Escherichia coli Sec translocon accessory complex subunit YajC (yajC)

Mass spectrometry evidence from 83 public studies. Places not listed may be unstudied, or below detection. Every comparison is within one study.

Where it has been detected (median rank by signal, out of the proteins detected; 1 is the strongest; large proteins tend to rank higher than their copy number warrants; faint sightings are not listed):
• cultured cells (Escherichia coli with Escherichia phage hildybeyeler) [#240 of 2400 (1 study)]
• cultured cells (Escherichia coli with Escherichia virus T7) [#260 of 2700 (1 study)]
• biofilm [#220 of 2100 (2 studies, 100 to 340)]
• cultured cells (Escherichia coli with Piromyces finnis) [#310 of 1600 (1 study)]
• cultured cells [#330 of 1600 (68 studies, middle half 220 to 510)]
• cultured cells (Escherichia coli with Eggerthella lenta) [#560 of 1300 (1 study)]
• adhered cells [#590 of 1000 (1 study)]
• SNU-C5 cells (Homo sapiens with Escherichia coli) [#5000 of 9100 (1 study)]

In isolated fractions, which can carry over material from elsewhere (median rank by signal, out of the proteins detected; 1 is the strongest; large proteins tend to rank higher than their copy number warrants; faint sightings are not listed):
• cultured cells, Tris/SDS-soluble fraction [#21 of 650 (1 study)]
• cultured cells, outer membrane [#23 of 400 (1 study)]
• cultured cells, membrane vesicles, gradient fraction 4 [#72 of 2000 (1 study)]
• cultured cells, membrane vesicles, gradient fraction 5 [#77 of 2000 (1 study)]
• cultured cells, inclusion bodies [#60 of 1100 (1 study)]
• cultured cells, membrane vesicles, gradient fraction 3 [#81 of 1600 (1 study)]
• cultured cells, insoluble fraction [#96 of 2000 (2 studies, 18 to 170)]
• cultured cells, membrane vesicles, gradient fraction 6 [#98 of 2000 (1 study)]
• cultured cells, membranes [#98 of 1600 (2 studies, 52 to 140)]
• cultured cells, membrane vesicles, gradient fraction 7 [#160 of 2000 (1 study)]
• cultured cells, 50S ribosomal particles [#110 of 860 (1 study)]
• cultured cells, membrane vesicles, gradient fraction 11 [#170 of 1900 (1 study)]
• cultured cells, membrane vesicles [#190 of 1500 (1 study)]
• cultured cells, membrane vesicles, gradient fraction 8 [#250 of 2000 (1 study)]
• cultured cells, Tris/Triton X-100-soluble fraction [#170 of 820 (1 study)]
• cultured cells, 40S particles [#220 of 1000 (1 study)]
• cultured cells, extracellular vesicles [#170 of 580 (1 study)]
• cultured cells, protein aggregates [#390 of 2400 (1 study)]
• cultured cells, soluble fraction [#360 of 2100 (1 study)]
• cultured cells, soluble high molecular weight fraction [#440 of 1800 (1 study)]

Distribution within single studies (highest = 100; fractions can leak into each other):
• fractions of cultured cells: membrane vesicles, gradient fraction 4 100, membrane vesicles, gradient fraction 3 84, membrane vesicles, gradient fraction 5 81, membrane vesicles, gradient fraction 6 62, down to membrane vesicles, gradient fraction 8 34
• fractions of cultured cells: Tris/SDS-soluble fraction 100, Tris/Triton X-100-soluble fraction 16

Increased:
• Escherichia coli K-12 cells | editing-deficient IleRS vs wild-type IleRS, both with clpB deletion and valine added | 1.5x (n=4)
• Escherichia coli K-12 cells | editing-deficient IleRS vs wild-type IleRS, both with clpB deletion and norvaline added | 1.6x (n=4)
• Escherichia coli K-12 cells | norvaline added vs no addition, editing-deficient IleRS | 1.6x (n=4)
• Escherichia coli W3110 Δrha cells carrying a rhamnose-inducible expression vector, grown in LB | periplasmic hGH production (OmpA signal peptide) vs empty vector | 1.8x (n=3)
• Escherichia coli K-12 MG1655 cells grown in Gutnick minimal medium and nitrogen-starved for 24 h | hfq deletion vs wild type | 1.6x (n=3)
• Escherichia coli BW25113 cells grown anaerobically in LB with nitrate | tusA deletion vs wild type | 2x (n=3)
• Escherichia coli BW25113 cells grown anaerobically in LB with nitrate | mnmA deletion vs wild type | 1.8x (n=3)
• formatotrophic engineered Escherichia coli strains carrying a mevalonate pathway plasmid, grown on formate and glucose | K4M-derived strains (cnFDH) vs K4e parent (psFDH), during mevalonate production | 1.6x (n=4)
• engineered formatotrophic Escherichia coli K4 strains carrying the mevalonate pathway plasmid | evolved K4Me1 vs K4e parental strain, during mevalonate production | 1.8x (n=4)
• engineered formatotrophic Escherichia coli K4 strains carrying the mevalonate pathway plasmid | evolved K4Me2 vs K4e parental strain, during mevalonate production | 1.5x (n=4)
• cultured Escherichia coli K-12 MG1655 cells grown in LB broth | lyophilized vs flash-frozen cell pellets before bead-beating | 2.7x (n=5)
• human SNU-C5 colorectal cancer cells | EPEC-1 TirAA infection (2 h) vs uninfected | 77x (n=2)

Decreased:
• uropathogenic Escherichia coli CFT073 cells grown in MOPS glucose minimal medium | fur ryhB double deletion vs wild type, anaerobic growth | 1.6x (n=3)
• 20S particles from sucrose gradients of Escherichia coli K-12 cells vs 30S ribosomal particles from sucrose gradients of Escherichia coli K-12 cells | 20S particles vs 30S particles, both in rneΔMTS strain | 4.4x (n=3)
• OOPS interphase (protein-RNA adducts) from UV-cross-linked Escherichia coli K-12 DH5α cells grown in M9LB medium | exponential phase vs lag phase | 1.4x (n=3)
• OOPS interphase (protein-RNA adducts) from UV-cross-linked Escherichia coli K-12 DH5α cells grown in M9LB medium | early stationary phase vs exponential phase | 1.6x (n=3)
• Escherichia coli K-12 MG1655 cultures | lon E240K suppressor vs rnpA49 parent, both at 40 C | 1.4x (n=2)
• Escherichia coli K-12 MG1655 cultures | 5x rnpA49 amplification vs rnpA49 parent, both at 40 C | 1.8x (n=2)
• engineered fermentation-deficient Escherichia coli CM15 strain expressing the rBOX fatty-alcohol pathway, grown on glucose in M9 medium | evolved clones after 18 rounds of adaptive evolution vs starting unevolved strain | 3.1x (n=3)
• soluble fraction of E. coli delta metC cells grown in minimal medium to stationary phase | Resc4 expression vs natural metC expression | 1.6x (n=3)

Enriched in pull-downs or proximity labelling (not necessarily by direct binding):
• anti-FLAG pull-downs of peptidisc-reconstituted membrane proteome from Escherichia coli K-12 cells | PpiD-SPA pull-down vs control pull-down | 4x (n=6)

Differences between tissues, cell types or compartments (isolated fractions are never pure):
• Escherichia coli K-12 MG1655 cells grown in LB to early stationary phase | Tris/Triton X-100-soluble fraction vs Tris-soluble fraction | quantified only in Triton-soluble (n=3)
• Escherichia coli K-12 MG1655 cells grown in LB to early stationary phase | Tris/SDS-soluble fraction vs Tris-soluble fraction | quantified only in SDS-soluble (n=3)